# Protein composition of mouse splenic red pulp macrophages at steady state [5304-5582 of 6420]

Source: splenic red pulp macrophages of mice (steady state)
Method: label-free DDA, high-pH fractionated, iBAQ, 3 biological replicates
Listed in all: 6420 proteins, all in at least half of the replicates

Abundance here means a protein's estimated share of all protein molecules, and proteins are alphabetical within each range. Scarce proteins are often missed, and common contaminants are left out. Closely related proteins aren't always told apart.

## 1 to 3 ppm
gene	protein_id	protein_name
Agpat4	Q8K4X7	1-acyl-sn-glycerol-3-phosphate acyltransferase delta
Aldoc	P05063	Fructose-bisphosphate aldolase C
Anapc4	Q91W96	Anaphase-promoting complex subunit 4
Armc6	Q8BNU0	Armadillo repeat-containing protein 6
Atp11b	Q6DFW5	Phospholipid-transporting ATPase IF
Atp1a3	Q6PIC6	Sodium/potassium-transporting ATPase subunit alpha-3
Bche	Q03311	Cholinesterase
Birc6	O88738	Dual E2 ubiquitin-conjugating enzyme/E3 ubiquitin-protein ligase BIRC6
Bnip2	O54940	BCL2/adenovirus E1B 19 kDa protein-interacting protein 2
Bnip3l	Q9Z2F7	BCL2/adenovirus E1B 19 kDa protein-interacting protein 3-like
Braf	P28028	Serine/threonine-protein kinase B-raf
Brpf1	B2RRD7	Peregrin
Capn7	Q9R1S8	Calpain-7
Cbx8	Q9QXV1	Chromobox protein homolog 8
Ccnh	Q61458	Cyclin-H
Ccnl2	Q9JJA7	Cyclin-L2
Cemip2	Q5FWI3	Cell surface hyaluronidase
Cep250	Q60952	Centrosome-associated protein CEP250
Cgnl1	Q6AW69	Cingulin-like protein 1
Chd3	B1AR17	Chromodomain helicase DNA binding protein 3
Col5a1	O88207	Collagen alpha-1(V) chain
Ctnnb1	Q02248	Catenin beta-1
Ddrgk1	Q80WW9	DDRGK domain-containing protein 1
Ddx49	Q4FZF3	Probable ATP-dependent RNA helicase DDX49
Ddx50	Q99MJ9	ATP-dependent RNA helicase DDX50
Dffb	O54788	DNA fragmentation factor subunit beta
Dhrsx	Q8VBZ0	Polyprenol dehydrogenase
Dnaja4	Q9JMC3	DnaJ homolog subfamily A member 4
Dnttip1	Q99LB0	Deoxynucleotidyltransferase terminal-interacting protein 1
Ehmt1	Q5DW34	Histone-lysine N-methyltransferase EHMT1
Eif2d	Q61211	Eukaryotic translation initiation factor 2D
Elf1	Q60775	ETS-related transcription factor Elf-1
Ezh1	P70351	Histone-lysine N-methyltransferase EZH1
Fam118b	Q8C569	Protein FAM118B
Fbxo28	Q8BIG4	F-box only protein 28
Fermt2	Q8CIB5	Fermitin family homolog 2
Fmn1	Q05860	Formin-1
Fryl	F8VQ05	FRY like transcription coactivator
Galnt4	O08832	Polypeptide N-acetylgalactosaminyltransferase 4
Gan	Q8CA72	Gigaxonin
Hbs1l	Q69ZS7	HBS1-like protein
Hdac3	O88895	Histone deacetylase 3
Inpp5b	Q8K337	Type II inositol 1,4,5-trisphosphate 5-phosphatase
Irf2bp1	Q8R3Y8	Interferon regulatory factor 2-binding protein 1
Josd2	Q9CR30	Josephin-2
Kat6a	Q8BZ21	Histone acetyltransferase KAT6A
Kdm1b	Q8CIG3	Lysine-specific histone demethylase 1B
Kif23	E9Q5G3	Kinesin-like protein KIF23
Malt1	Q2TBA3	Mucosa-associated lymphoid tissue lymphoma translocation protein 1 homolog
Map3k11	Q80XI6	Mitogen-activated protein kinase kinase kinase 11
Map4k2	Q61161	Mitogen-activated protein kinase kinase kinase kinase 2
Mapkap1	Q8BKH7	Target of rapamycin complex 2 subunit MAPKAP1
Marchf1	Q6NZQ8	E3 ubiquitin-protein ligase MARCHF1
Mcrs1	Q99L90	Microspherule protein 1
Mepce	Q8K3A9	7SK snRNA methylphosphate capping enzyme
Mideas	E9Q2I4	Mitotic deacetylase associated SANT domain protein
Miga2	Q8BK03	Mitoguardin 2
Mtfr1	Q99MB2	Mitochondrial fission regulator 1
Mvb12b	Q6KAU4	Multivesicular body subunit 12B
Mvk	Q9R008	Mevalonate kinase
Mzt2	Q9CQ25	Mitotic-spindle organizing protein 2
Ncapd2	Q8K2Z4	Condensin complex subunit 1
Ncdn	Q9Z0E0	Neurochondrin
Ndrg1	Q62433	Protein NDRG1
Nectin4	Q8R007	Nectin-4
Nle1	Q8VEJ4	Notchless protein homolog 1
Nme7	Q9QXL8	Nucleoside diphosphate kinase homolog 7
Nsmce3	Q9CPR8	Non-structural maintenance of chromosomes element 3 homolog
Nudt4	Q8R2U6	Diphosphoinositol polyphosphate phosphohydrolase 2
Palm	Q9Z0P4	Paralemmin-1
Parp3	Q3ULW8	Protein mono-ADP-ribosyltransferase PARP3
Patl1	Q3TC46	Protein PAT1 homolog 1
Pcdh12	O55134	Protocadherin-12
Pdp2	Q504M2	[Pyruvate dehydrogenase [acetyl-transferring]]-phosphatase 2, mitochondrial
Phactr2	B1AVN9	Phosphatase and actin regulator
Pigl	Q5SX19	N-acetylglucosaminyl-phosphatidylinositol de-N-acetylase
Pik3cg	Q9JHG7	Phosphatidylinositol 4,5-bisphosphate 3-kinase catalytic subunit gamma isoform
Pld1	Q9Z280	Phospholipase D1
Pot1	Q91WC1	Protection of telomeres protein 1
Ppan	Q91YU8	Suppressor of SWI4 1 homolog
Ptdss1	Q99LH2	Phosphatidylserine synthase 1
Q3TQI7	Q3TQI7	Splicing factor C9orf78 homolog
Q3TTL0	Q3TTL0	Uncharacterized protein C3orf38 homolog
Rbm19	Q8R3C6	Probable RNA-binding protein 19
Rbm27	Q5SFM8	RNA-binding protein 27
Rnf130	Q8VEM1	E3 ubiquitin-protein ligase RNF130
Samsn1	P57725	SAM domain-containing protein SAMSN-1
Scrn3	Q3TMH2	Secernin-3
Sec14l1	A8Y5H7	SEC14-like protein 1
Sema4b	Q62179	Semaphorin-4B
Sgk3	Q9ERE3	Serine/threonine-protein kinase Sgk3
Skap1	Q3UUV5	Src kinase-associated phosphoprotein 1
Slc25a16	Q8C0K5	Solute carrier family 25 member 16
Snx10	Q9CWT3	Sorting nexin-10
St3gal4	Q91Y74	CMP-N-acetylneuraminate-beta-galactosamide-alpha-2,3-sialyltransferase 4
Syne1	Q6ZWR6	Nesprin-1
Taf7	Q9R1C0	Transcription initiation factor TFIID subunit 7
Tbc1d20	Q9D9I4	TBC1 domain family member 20
Tes	P47226	Testin
Timmdc1	Q8BUY5	Complex I assembly factor TIMMDC1, mitochondrial
Tsc22d2	E9Q7M2	TSC22 domain family protein 2
Ttc33	Q9D6K7	Tetratricopeptide repeat protein 33
Usp3	Q91W36	Ubiquitin carboxyl-terminal hydrolase 3
Uxt	Q9WTZ0	Protein UXT
Xlr	P05531	X-linked lymphocyte-regulated protein PM1
Zc3h7a	E9PWW6	Zinc finger CCCH type containing 7 A
Zfand2b	Q91X58	AN1-type zinc finger protein 2B
Zfp809	G3X9G7	Zinc finger protein 809
Znf346	Q9R0B7	Zinc finger protein 346

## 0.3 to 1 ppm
symbol	accession	description
Abca3	Q8R420	Phospholipid-transporting ATPase ABCA3
Abhd17b	Q7M759	Alpha/beta hydrolase domain-containing protein 17B
Ablim1	Q8K4G5	Actin-binding LIM protein 1
Adcy7	P51829	Adenylate cyclase type 7
Afg1l	Q3V384	AFG1-like ATPase
Afmid	Q8K4H1	Kynurenine formamidase
Aftph	Q80WT5	Aftiphilin
Akap7	Q7TN79	A-kinase anchor protein 7 isoform gamma
Angel2	Q8K1C0	Protein angel homolog 2
Ankib1	Q6ZPS6	Ankyrin repeat and IBR domain-containing protein 1
Aoah	O35298	Acyloxyacyl hydrolase
Ap4e1	Q80V94	AP-4 complex subunit epsilon-1
Arnt	P53762	Aryl hydrocarbon receptor nuclear translocator
Atad2	Q8CDM1	ATPase family AAA domain-containing protein 2
Bco2	Q99NF1	Carotenoid-cleaving dioxygenase, mitochondrial
Blk	P16277	Tyrosine-protein kinase Blk
Bloc1s4	Q8VED2	Biogenesis of lysosome-related organelles complex 1 subunit 4
Bmp1	P98063	Bone morphogenetic protein 1
Brd3	Q8K2F0	Bromodomain-containing protein 3
C1galt1c1	Q9JMG2	C1GALT1-specific chaperone 1
C1s1/C1s2	Q8CG14	Complement C1s-1 subcomponent
C8g	Q8VCG4	Complement component C8 gamma chain
Cdk14	O35495	Cyclin-dependent kinase 14
Cep120	Q7TSG1	Centrosomal protein of 120 kDa
Cep43	Q66JX5	Centrosomal protein 43
Cers6	Q8C172	Ceramide synthase 6
Chd8	Q09XV5	Chromodomain-helicase-DNA-binding protein 8
Ciz1	Q3UUV0	CDKN1A interacting zinc finger protein 1
Clk4/Clk1	O35493	Dual specificity protein kinase CLK4
Cntrl	A2AL36	Centriolin
Cobll1	Q3UMF0	Cordon-bleu protein-like 1
Crlf2	Q8CII9	Cytokine receptor-like factor 2
Crot	Q9DC50	Peroxisomal carnitine O-octanoyltransferase
Crppa	Q5RJG7	D-ribitol-5-phosphate cytidylyltransferase
Cuedc2	Q9CXX9	CUE domain-containing protein 2
Custos	Q3UY34	Protein CUSTOS
Cwc25	Q9DBF7	Pre-mRNA-splicing factor CWC25 homolog
Dag1	Q62165	Dystroglycan 1
Dbr1	Q923B1	Lariat debranching enzyme
Dcaf1	Q80TR8	DDB1- and CUL4-associated factor 1
Ddx10	Q80Y44	Probable ATP-dependent RNA helicase DDX10
Ddx56	Q9D0R4	Probable ATP-dependent RNA helicase DDX56
Derpc	P0CG14	Decreased expression in renal and prostate cancer protein
Dhx37	Q6NZL1	DEAH (Asp-Glu-Ala-His) box polypeptide 37
Dop1b	Q3UHQ6	Protein DOP1B
Dpp8	Q80YA7	Dipeptidyl peptidase 8
Eef1akmt2	Q9D853	EEF1A lysine methyltransferase 2
Efnb1	P52795	Ephrin-B1
Eif2ak4	Q9QZ05	eIF-2-alpha kinase GCN2
Erbb2	P70424	Receptor tyrosine-protein kinase erbB-2
Ercc4	Q9QZD4	DNA repair endonuclease XPF
Evi5	E9PWR7	Ecotropic viral integration site 5
F2	P19221	Prothrombin
Fam241a	Q9CZL2	Uncharacterized protein FAM241A
Fiz1	Q9WTJ4	Flt3-interacting zinc finger protein 1
Foxk1	P42128	Forkhead box protein K1
Gale	Q8R059	UDP-glucose 4-epimerase
Galnt6	Q8C7U7	Polypeptide N-acetylgalactosaminyltransferase 6
Gatad1	Q920S3	GATA zinc finger domain-containing protein 1
Gc	P21614	Vitamin D-binding protein
Gdf15	Q9Z0J7	Growth/differentiation factor 15
Gemin6	Q9CX53	Gem-associated protein 6
Gm45062	E0CZ38	Predicted gene 45062
Gpcpd1	Q8C0L9	Glycerophosphocholine phosphodiesterase GPCPD1
Gpr107	Q8BUV8	Protein GPR107
Gtf3c5	Q8R2T8	General transcription factor 3C polypeptide 5
Haus2	Q9CQS9	HAUS augmin-like complex subunit 2
Hhex	P43120	Hematopoietically-expressed homeobox protein Hhex
Hira	Q61666	Protein HIRA
Hmgcs1	Q8JZK9	Hydroxymethylglutaryl-CoA synthase, cytoplasmic
Hus1	Q8BQY8	Checkpoint protein HUS1
Il6st	Q00560	Interleukin-6 receptor subunit beta
Insr	P15208	Insulin receptor
Ints5	Q8CHT3	Integrator complex subunit 5
Itgb7	P26011	Integrin beta-7
Ivns1abp	Q920Q8	Influenza virus NS1A-binding protein homolog
Klhl9	Q6ZPT1	Kelch-like protein 9
Lbp	Q61805	Lipopolysaccharide-binding protein
Leng8	Q8CBY3	Leukocyte receptor cluster member 8 homolog
LRWD1	Q8BUI3	Leucine-rich repeat and WD repeat-containing protein 1
Lsm14b	Q8CGC4	Protein LSM14 homolog B
Man1c1	Q6NXK9	alpha-1,2-Mannosidase
Marf1	Q8BJ34	Meiosis regulator and mRNA stability factor 1
Mbnl2	Q8C181	Muscleblind-like protein 2
Mbtd1	Q6P5G3	MBT domain-containing protein 1
Mdn1	J3QMC5	Midasin
Mettl1	Q9Z120	tRNA (guanine-N(7)-)-methyltransferase
Mettl13	Q91YR5	eEF1A lysine and N-terminal methyltransferase
Mgrn1	Q9D074	E3 ubiquitin-protein ligase MGRN1
Mrps18b	Q99N84	Small ribosomal subunit protein mS40
Mterf4	Q8BVN4	Transcription termination factor 4, mitochondrial
Mtf2	Q02395	Metal-response element-binding transcription factor 2
Mtmr14	Q8VEL2	Phosphatidylinositol-3,5-bisphosphate 3-phosphatase MTMR14
Mtmr2	Q9Z2D1	Phosphatidylinositol-3,5-bisphosphate 3-phosphatase MTMR2
Myo7a	P97479	Unconventional myosin-VIIa
Nars2	Q8BGV0	Asparaginyl-tRNA synthetase
Nat9	Q3UG98	Alpha/beta-tubulin-N-acetyltransferase 9
Nckipsd	Q9ESJ4	NCK-interacting protein with SH3 domain
Ndufaf6	A2AIL4	NADH dehydrogenase (ubiquinone) complex I, assembly factor 6
Nfrkb	Q6PIJ4	Nuclear factor related to kappa-B-binding protein
Noc3l	Q8VI84	Nucleolar complex protein 3 homolog
Nop53	Q8BK35	Ribosome biogenesis protein NOP53
Nt5dc1	Q8C5P5	5'-nucleotidase domain-containing protein 1
Ntan1	Q64311	Protein N-terminal asparagine amidohydrolase
Ntmt1	Q8R2U4	N-terminal Xaa-Pro-Lys N-methyltransferase 1
Nufip2	Q5F2E7	FMR1-interacting protein NUFIP2
Ogfod1	Q3U0K8	Prolyl 3-hydroxylase OGFOD1
Orc4	O88708	Origin recognition complex subunit 4
Orc5	Q9WUV0	Origin recognition complex subunit 5
Papss2	O88428	Bifunctional 3'-phosphoadenosine 5'-phosphosulfate synthase 2
Pde4a	O89084	3',5'-cyclic-AMP phosphodiesterase 4A
Pex6	Q99LC9	Peroxisomal ATPase PEX6
Phyh	O35386	Phytanoyl-CoA dioxygenase, peroxisomal
Pigg	D3Z4I0	Phosphatidylinositol glycan anchor biosynthesis, class G
Plcd1	Q8R3B1	1-phosphatidylinositol 4,5-bisphosphate phosphodiesterase delta-1
Pld2	P97813	Phospholipase D2
Pnisr	A2AJT4	Arginine/serine-rich protein PNISR
Poglut2	Q9JHP7	Protein O-glucosyltransferase 2
Polr1a	O35134	DNA-directed RNA polymerase I subunit RPA1
Ppfia1	B2RXW8	Ppfia1 protein
Ppp2r5b	Q6PD28	Serine/threonine-protein phosphatase 2A 56 kDa regulatory subunit beta isoform
Pram1	Q6BCL1	PML-RARA-regulated adapter molecule 1
Rab28	Q99KL7	Ras-related protein Rab-28
Rab3a	P63011	Ras-related protein Rab-3A
Rapgef2	Q8CHG7	Rap guanine nucleotide exchange factor 2
Relt	Q8BX43	Tumor necrosis factor receptor superfamily member 19L
Rexo4	Q6PAQ4	RNA exonuclease 4
Riok1	Q922Q2	Serine/threonine-protein kinase RIO1
Ripor2	Q80U16	Rho family-interacting cell polarization regulator 2
RO60	O08848	RNA-binding protein Ro60
Rrad	O88667	GTP-binding protein RAD
Rrm2	P11157	Ribonucleoside-diphosphate reductase subunit M2
Rrp1b	Q91YK2	Ribosomal RNA processing protein 1 homolog B
Rufy2	Q8R4C2	RUN and FYVE domain-containing protein 2
Samd1	D3YXK1	Sterile alpha motif domain-containing protein 1
Sec22a	Q8BH47	Vesicle-trafficking protein SEC22a
Selenop	P70274	Selenoprotein P
Sgf29	Q9DA08	SAGA-associated factor 29
Shkbp1	Q6P7W2	SH3KBP1-binding protein 1
Slc25a40	Q8BGP6	Mitochondrial glutathione transporter SLC25A40
Slc25a44	Q8BGF9	Solute carrier family 25 member 44
Slc35c1	Q8BLX4	GDP-fucose transporter 1
Slc36a1	Q8K4D3	Proton-coupled amino acid transporter 1
Slc38a10	Q5I012	Solute carrier family 38 member 10
Slc44a1	Q6X893	Choline transporter-like protein 1
Slc4a2	P13808	Anion exchange protein 2
Slfn1	Q9Z0I7	Schlafen family member 1
Sppl2b	Q3TD49	Signal peptide peptidase-like 2B
Ss18l2	Q9D174	SS18-like protein 2
Stx17	Q9D0I4	Syntaxin-17
Syne3	Q4FZC9	Nesprin-3
Tada2b	D3YW26	Transcriptional adaptor 2B
Taf11	Q99JX1	Transcription initiation factor TFIID subunit 11
Tbrg4	Q91YM4	FAST kinase domain-containing protein 4
Tdrd3	Q91W18	Tudor domain-containing protein 3
Tep1	P97499	Telomerase protein component 1
Thnsl2	Q80W22	Threonine synthase-like 2
Tnrc6b	Q8BKI2	Trinucleotide repeat-containing gene 6B protein
Tuba8	Q9JJZ2	Tubulin alpha-8 chain
Tubgcp2	Q921G8	Gamma-tubulin complex component 2
Tut1	Q8R3F9	Speckle targeted PIP5K1A-regulated poly(A) polymerase
Ubr2	Q6WKZ8	E3 ubiquitin-protein ligase UBR2
Unc119b	Q8C4B4	Protein unc-119 homolog B
Uqcc4	Q6RUT7	Ubiquinol-cytochrome c reductase complex assembly factor 4
Urb2	E9Q7L1	URB2 ribosome biogenesis 2 homolog (S. cerevisiae)
Wwp2	Q9DBH0	NEDD4-like E3 ubiquitin-protein ligase WWP2
Zc3h14	Q8BJ05	Zinc finger CCCH domain-containing protein 14
Zfx	P17012	Zinc finger X-chromosomal protein
Zfyve26	Q5DU37	Zinc finger FYVE domain-containing protein 26
Zhx2	Q8C0C0	Zinc fingers and homeoboxes protein 2